Proteome of Leishmania donovani ornithine decarboxylase deletion promastigotes grown with putrescine (rows 1–246 of 5904)

Leishmania donovani promastigotes lacking ornithine decarboxylase, the first enzyme of spermidine synthesis, cannot make putrescine and depend on it being added to the medium. These cells were grown to mid-log phase in putrescine-supplemented medium, with G418 to keep the deletion marker, and harvested before any starvation. Whole-cell lysates were measured with isobaric tags.

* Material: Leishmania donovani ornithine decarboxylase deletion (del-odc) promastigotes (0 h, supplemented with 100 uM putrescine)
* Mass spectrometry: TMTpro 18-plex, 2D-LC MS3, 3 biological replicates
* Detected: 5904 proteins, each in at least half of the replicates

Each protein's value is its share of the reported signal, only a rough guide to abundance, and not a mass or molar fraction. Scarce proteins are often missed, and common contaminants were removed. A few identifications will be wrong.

LDBPK_170170 (Elongation factor 1-alpha): 4.7%; LDBPK_130330 (Tubulin alpha chain): 3%; LDBPK_283000 (Heat-shock protein hsp70, putative): 1.5%; LDBPK_330360 (Heat shock protein 83-1): 0.91%; LDBPK_081290 (Tubulin beta chain): 0.58%; LDBPK_302990 (Glyceraldehyde-3-phosphate dehydrogenase): 0.54%; LDBPK_360210 (Elongation factor 2): 0.52%; LDBPK_320460 (40S ribosomal protein S2): 0.5%; LDBPK_251210 (ATP synthase subunit beta): 0.5%; LDBPK_161510 (Paraflagellar rod protein 2C): 0.49%; LDBPK_302480 (Heat shock 70-related protein 1, mitochondrial, putative): 0.48%; LDBPK_291890 (Paraflagellar rod protein 1D, putative): 0.46%; LDBPK_181350 (Heat shock protein, putative): 0.45%; LDBPK_141240 (Phosphopyruvate hydratase): 0.43%; LDBPK_350600 (60S ribosomal protein L18a): 0.42%; LDBPK_091410 (Histone H2B): 0.4%; LDBPK_131120 (40S ribosomal protein S4): 0.38%; LDBPK_364100 (Adenosylhomocysteinase): 0.38%; LDBPK_231460 (T-complex protein 1 subunit gamma): 0.38%; LDBPK_151140 (Tryparedoxin peroxidase): 0.36%; LDBPK_260610 (10 kDa heat shock protein, putative): 0.35%; LDBPK_211290 (60S ribosomal protein L9, putative): 0.34%; LDBPK_351390 (Mitochondrial processing peptidase, beta subunit, putative): 0.33%; LDBPK_351870 (60S ribosomal protein L5, putative): 0.33%; LDBPK_361320 (Fructose-bisphosphate aldolase): 0.33%; LDBPK_072480 (60S acidic ribosomal protein P0): 0.33%; LDBPK_072500 (Phosphoenolpyruvate carboxykinase (ATP)): 0.32%; LDBPK_332520 (Heat shock protein, putative): 0.31%; LDBPK_251160 (Aldehyde dehydrogenase, mitochondrial): 0.3%; LDBPK_131390 (Dynein heavy chain, putative): 0.3%.
LDBPK_180510 (Aconitate hydratase): 0.3%; LDBPK_210300 (Phosphotransferase): 0.29%; LDBPK_050510 (ATPase alpha subunit): 0.29%; LDBPK_291160 (Ribosomal protein L1a, putative): 0.29%; LDBPK_181510 (Plasma membrane ATPase): 0.29%; LDBPK_151070 (NAD-specific glutamate dehydrogenase): 0.29%; LDBPK_251010 (Dynein heavy chain, putative): 0.28%; LDBPK_111000 (Pyruvate, phosphate dikinase): 0.28%; LDBPK_351900 (60S Ribosomal protein L36, putative): 0.28%; LDBPK_200110 (Phosphoglycerate kinase): 0.27%; LDBPK_367280 (Protein disulfide-isomerase): 0.27%; LDBPK_010790 (ATP-dependent RNA helicase eIF4A): 0.26%; LDBPK_353840 (60S ribosomal protein L23, putative): 0.25%; LDBPK_362140 (Chaperonin HSP60, mitochondrial): 0.25%; LDBPK_242200 (HMG_CoA_synt_N domain-containing protein): 0.25%; LDBPK_261220 (Heat shock protein 70-related protein): 0.25%; LDBPK_260630 (Protein disulfide isomerase, putative): 0.24%; LDBPK_320410 (ATP-dependent RNA helicase eIF4A): 0.24%; LDBPK_353150 (ATP-dependent RNA helicase eIF4A): 0.24%; LDBPK_360660 (Ubiquitin-60S ribosomal protein L40): 0.24%; LDBPK_365870 (Isoleucyl-tRNA synthetase): 0.23%; LDBPK_230050 (Peroxidoxin): 0.23%; LDBPK_360990 (40S ribosomal protein S18, putative): 0.23%; LDBPK_211820 (RNA helicase, putative): 0.23%; LDBPK_361700 (Clathrin heavy chain): 0.23%; LDBPK_281310 (Glucose-regulated protein 78, putative): 0.22%; LDBPK_352230 (60S ribosomal protein L12, putative): 0.22%; LDBPK_343440 (60S ribosomal protein L21, putative): 0.22%; LDBPK_350400 (40S ribosomal protein S3a): 0.22%; LDBPK_353810 (60S ribosomal protein L27A/L29, putative): 0.22%.
LDBPK_100310 (Isocitrate dehydrogenase): 0.21%; LDBPK_030960 (Elongation initiation factor 2 alpha subunit, putative): 0.21%; LDBPK_111110 (60S ribosomal protein L28, putative): 0.21%; LDBPK_261960 (Hypothetical_protein_conserved): 0.21%; LDBPK_211330 (T-complex protein 1 subunit delta): 0.21%; LDBPK_240040 (60S ribosomal protein L17, putative): 0.2%; LDBPK_030190 (Multifunctional fusion protein): 0.2%; LDBPK_230410 (NADP-dependent alcohol dehydrogenase, putative): 0.2%; LDBPK_260840 (40S ribosomal protein S16, putative): 0.2%; LDBPK_363930 (60S ribosomal protein L34, putative): 0.2%; LDBPK_081020 (Stress-induced protein sti1): 0.2%; LDBPK_323110 (Nucleoside diphosphate kinase): 0.2%; LDBPK_354200 (Polyadenylate-binding protein): 0.2%; LDBPK_366110 (Uncharacterized protein): 0.19%; LDBPK_060590 (60S ribosomal protein L23a, putative): 0.19%; LDBPK_131000 (Leucyl-tRNA synthetase): 0.19%; LDBPK_332570 (Uncharacterized protein): 0.19%; LDBPK_150330 (Ribonucleoprotein p18, mitochondrial, putative): 0.19%; LDBPK_211160 (Histone H2A): 0.18%; LDBPK_312210 (Prostaglandin f2-alpha synthase/D-arabinose dehydrogenase): 0.18%; LDBPK_171390 (Translation initiation factor, putative): 0.18%; LDBPK_060010 (Histone H4): 0.18%; LDBPK_311930 (Ubiquitin-60S ribosomal protein L40): 0.18%; LDBPK_250940 (Peptidyl-prolyl cis-trans isomerase): 0.18%; LDBPK_190150 (Aminopeptidase, putative): 0.17%; LDBPK_252220 (Succinate--CoA ligase): 0.17%; LDBPK_282430 (Glycosomal membrane protein, putative): 0.17%; LDBPK_221390 (Alanine--tRNA ligase): 0.17%; LDBPK_350370 (ATP-dependent RNA helicase eIF4A): 0.17%; LDBPK_363100 (Succinate--CoA ligase): 0.17%.
pfk (ATP-dependent 6-phosphofructokinase): 0.17%; LDBPK_352260 (Kinetoplastid membrane protein-11): 0.17%; LDBPK_367240 (CCT-theta): 0.17%; LDBPK_333300 (40S ribosomal protein S13, putative): 0.17%; LDBPK_353900: 0.17%; LDBPK_321060 (CCT-epsilon): 0.17%; LDBPK_271150 (CCT-beta): 0.16%; LDBPK_367320 (Eukaryotic translation initiation factor 3 subunit 8, putative): 0.16%; LDBPK_362130 (Chaperonin HSP60, mitochondrial): 0.16%; LDBPK_242140 (60S ribosomal protein L26, putative): 0.16%; LDBPK_270510 (Calpain-like cysteine peptidase, putative): 0.16%; LDBPK_110100 (Seryl-tRNA synthetase): 0.16%; LDBPK_140190 (Thioredoxin-like_fold domain-containing protein): 0.16%; LDBPK_323470 (CCT-alpha): 0.16%; LDBPK_170010 (Uncharacterized protein): 0.16%; LDBPK_330960 (40S ribosomal protein S3, putative): 0.15%; LDBPK_292310 (GTP-binding protein, putative): 0.15%; LDBPK_323510 (Dihydrolipoyl dehydrogenase): 0.15%; LDBPK_351190 (NADH-dependent fumarate reductase, putative): 0.15%; LDBPK_190200 (ADP/ATP translocase): 0.15%; LDBPK_250740 (Eukaryotic translation initiation factor 5A): 0.14%; LDBPK_211830 (Uncharacterized protein): 0.14%; LDBPK_367070 (ATP synthase delta (OSCP) subunit family protein): 0.14%; LDBPK_271230 (Arginyl-tRNA synthetase): 0.14%; LDBPK_282370 (Glycoprotein 96-92, putative): 0.14%; LDBPK_303290 (Glutamate--tRNA ligase): 0.14%; LDBPK_323200 (AMPK1_CBM domain-containing protein): 0.14%; LDBPK_141540 (C2 domain-containing protein): 0.14%; LDBPK_353750 (Gim5A protein, putative): 0.14%; LDBPK_260160 (60S ribosomal protein L7, putative): 0.14%.
LDBPK_250510 (RNA-binding protein, putative, UPB2): 0.13%; LDBPK_360080 (Stress-inducible protein STI1 homolog): 0.13%; LDBPK_220004 (60S ribosomal protein L11 (L5, L16)): 0.13%; LDBPK_361420 (Transitional endoplasmic reticulum ATPase, putative): 0.13%; LDBPK_020430 (Uncharacterized protein): 0.13%; LDBPK_291250 (Tryparedoxin): 0.13%; LDBPK_302740 (TPR domain protein, conserved): 0.13%; LDBPK_290330 (STI1 domain-containing protein): 0.13%; LDBPK_322830 (60S ribosomal protein L27): 0.13%; LDBPK_180740 (Elongation factor Tu, putative): 0.12%; LDBPK_303560 (S-adenosylmethionine synthase): 0.12%; LDBPK_030670 (DEAD/DEAH box helicase/Type III restriction enzyme, res subunit, putative): 0.12%; LDBPK_342240 (Ribosomal protein l35a, putative): 0.12%; LDBPK_261550 (Thimet oligopeptidase, putative): 0.12%; LDBPK_310450 (Cytoskeleton-associated protein CAP5.5, putative): 0.12%; LDBPK_181360 (Pyruvate dehydrogenase E1 component alpha subunit, putative): 0.12%; LDBPK_300940 (Adenosine kinase): 0.12%; LDBPK_110350 (14-3-3 protein, putative): 0.12%; LDBPK_281100 (Ribosomal protein S20, putative): 0.12%; LDBPK_055450 (Pyruvate kinase): 0.12%; LDBPK_131400 (Chaperonin TCP20, putative): 0.12%; LDBPK_282750 (40S ribosomal protein S17, putative): 0.12%; LDBPK_361310 (40S ribosomal protein S9, putative): 0.12%; LDBPK_332670 (Carboxypeptidase, putative): 0.12%; LDBPK_050960 (Dipeptidyl peptidase 3): 0.12%; LDBPK_130270 (Alba domain-containing protein): 0.12%; LDBPK_320790 (RNA binding protein, putative): 0.12%; LDBPK_090820 (Prolyl endopeptidase): 0.12%; LDBPK_270740 (Oxoglutarate dehydrogenase (succinyl-transferring)): 0.12%; LDBPK_282970 (Guanine nucleotide-binding protein subunit beta-like protein): 0.12%.
LDBPK_120620 (Cytochrome c oxidase subunit IV): 0.12%; LDBPK_290790 (Lipophosphoglycan biosynthetic protein, putative): 0.12%; LDBPK_211490 (Adenylate kinase, putative): 0.11%; LDBPK_252520 (Uncharacterized protein): 0.11%; LDBPK_150270 (Lysine--tRNA ligase): 0.11%; LDBPK_242150 (Transketolase): 0.11%; LDBPK_321000 (Uncharacterized protein): 0.11%; LDBPK_151490 (Glutamine--tRNA ligase): 0.11%; LDBPK_010440 (40S ribosomal protein S7): 0.11%; LDBPK_120255 (Cysteinyl-tRNA synthetase): 0.11%; LDBPK_351420 (Threonyl-tRNA synthetase): 0.11%; LDBPK_041250 (Actin): 0.11%; LDBPK_220180 (Uncharacterized protein): 0.11%; LDBPK_360020 (Histone H4): 0.11%; LDBPK_130460 (40S ribosomal protein S12): 0.11%; LDBPK_366960 (Phosphoglycerate mutase (2,3-diphosphoglycerate-independent)): 0.11%; LDBPK_110210 (Inorganic diphosphatase): 0.11%; LDBPK_040750 (60S ribosomal protein L10, putative): 0.11%; LDBPK_363950 (60S ribosomal protein L10a, putative): 0.11%; LDBPK_353770 (Uncharacterized protein): 0.11%; LDBPK_240870 (Triosephosphate isomerase): 0.11%; LDBPK_250080 (Poly(A)-binding protein, putative): 0.11%; LDBPK_111160 (Eukaryotic release factor 3, putative): 0.1%; LDBPK_303710 (Ribosomal protein L15): 0.1%; LDBPK_160560 (Uridine 5'-monophosphate synthase): 0.1%; LDBPK_242160 (40S ribosomal protein S8): 0.1%; LDBPK_230930 (Mitochondrial RNA binding protein, putative): 0.1%; LDBPK_141450 (Inositol-3-phosphate synthase): 0.1%; LDBPK_130090 (Carboxypeptidase, putative): 0.1%; LDBPK_366320 (MIF4G domain-containing protein): 0.1%.
LDBPK_272350 (Heat shock protein DNAJ, putative): 0.1%; LDBPK_020710 (Peptidyl-dipeptidase, putative): 0.1%; LDBPK_262290 (Nitrilase, putative): 0.1%; LDBPK_240310 (Fumarate hydratase): 0.1%; LDBPK_070550 (60S ribosomal protein L7a): 0.1%; LDBPK_180820 (Uncharacterized protein): 0.099%; LDBPK_120490 (Glucose-6-phosphate isomerase): 0.098%; LDBPK_291330 (Uncharacterized protein): 0.097%; LDBPK_210890 (Methionine--tRNA ligase): 0.097%; LDBPK_300470 (Aspartyl-tRNA synthetase): 0.096%; LDBPK_311240 (H(+)-exporting diphosphatase): 0.096%; LDBPK_241560 (IgE-dependent histamine-releasing factor, putative): 0.096%; LDBPK_365330 (Uncharacterized protein): 0.096%; LDBPK_131410 (60S ribosomal protein L44, putative): 0.096%; LDBPK_364030 (Diadenosine tetraphosphate synthetase): 0.096%; LDBPK_081010 (Uncharacterized protein): 0.095%; GMPR (GMP reductase): 0.095%; LDBPK_303360 (Uncharacterized protein): 0.095%; LDBPK_343280 (RuvB-like helicase): 0.095%; LDBPK_341620 (P25-alpha family protein): 0.094%; LDBPK_221310 (I/6 autoantigen-like protein): 0.094%; LDBPK_353330 (60S ribosomal subunit protein L31, putative): 0.094%; LDBPK_251220 (40S ribosomal protein S25): 0.094%; LDBPK_352400 (Aminopeptidase P, putative): 0.094%; LDBPK_230720 (Kinesin-like protein): 0.094%; LDBPK_230860 (3-ketoacyl-CoA thiolase-like protein): 0.093%; LDBPK_350140 (Uncharacterized protein): 0.093%; LDBPK_270620 (Small GTP-binding protein Rab1, putative): 0.092%; LDBPK_131090 (Adenylosuccinate synthetase): 0.092%; LDBPK_181220 (Prolyl-tRNA synthetase, putative): 0.092%.
LDBPK_111180 (40S ribosomal protein S15A, putative): 0.092%; LDBPK_353110 (Ubiquitin-activating enzyme e1, putative): 0.092%; LDBPK_360800 (C3H1-type domain-containing protein): 0.092%; LDBPK_344140 (Coatomer subunit alpha): 0.091%; LDBPK_350840 (Aspartate aminotransferase, putative): 0.091%; LDBPK_282360 (Ribosomal protein S29, putative): 0.09%; LDBPK_340870 (Elongation factor 1-beta): 0.09%; LDBPK_282480 (Eukaryotic translation initiation factor 3 subunit E): 0.09%; LDBPK_230710 (Ubiquitin-activating enzyme e1, putative): 0.09%; LDBPK_210880 (CCR4-NOT transcription complex subunit 1): 0.089%; LDBPK_352790 (Galactokinase-like protein): 0.089%; LDBPK_091070 (Uncharacterized protein): 0.089%; LDBPK_340370 (Eukaryotic translation initiation factor 5, putative): 0.088%; LDBPK_160760 (Transaldolase): 0.087%; LDBPK_140910 (Calpain-like cysteine peptidase, putative): 0.087%; LDBPK_160590 (Citrulline--aspartate ligase): 0.086%; LDBPK_261530 (Trifunctional enzyme alpha subunit, mitochondrial-like protein): 0.086%; LDBPK_362380 (Developmentally regulated GTP-binding protein 1, putative): 0.086%; LDBPK_292350 (Aminopeptidase): 0.086%; LDBPK_230580 (Acetyl-coenzyme A synthetase): 0.086%; LDBPK_272680 (Amino acid permease, putative): 0.085%; LDBPK_312890 (ADP-ribosylation factor, putative): 0.085%; LDBPK_300120 (Alkyldihydroxyacetonephosphate synthase): 0.085%; LDBPK_320890 (RRM_8 domain-containing protein): 0.085%; LDBPK_251460 (GTP-binding nuclear protein): 0.084%; LDBPK_290120 (Proteasome regulatory non-ATPase subunit, putative): 0.084%; LDBPK_303740 (Uncharacterized protein): 0.084%; LDBPK_252100 (Uncharacterized protein): 0.084%; LDBPK_340080 (Glucose-6-phosphate 1-dehydrogenase): 0.084%; LDBPK_303130 (RNA-binding protein 42 (RNA-binding motif protein 42)): 0.084%.
LDBPK_353280 (Cystathione gamma lyase, putative): 0.084%; LDBPK_351030 (Non-specific serine/threonine protein kinase): 0.083%; LDBPK_140460 (CS domain-containing protein): 0.083%; LDBPK_364680 (Uncharacterized protein): 0.083%; LDBPK_212140 (ATP synthase F1 subunit gamma protein, putative): 0.082%; LDBPK_060410 (60S ribosomal protein L19, putative): 0.082%.

The most abundant proteins are elongation factor 1-alpha, alpha and beta tubulin, and the cytosolic HSP70 and HSP83 chaperones, followed by glycolytic enzymes, ribosomal proteins and mitochondrial ATP synthase. Paraflagellar rod proteins 2C and 1D rank high, reflecting the prominent flagellum of the promastigote stage.